NCU09519 2,5-diketo-D-gluconic acid reductase A in Neurospora crassa

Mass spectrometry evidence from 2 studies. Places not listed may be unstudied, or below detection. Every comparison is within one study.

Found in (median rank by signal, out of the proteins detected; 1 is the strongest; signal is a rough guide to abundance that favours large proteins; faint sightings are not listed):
conidia; #850 of 3600 (1 study)
cultured cells; #1800 of 3600 (1 study)
mycelium; #2100 of 3600 (1 study)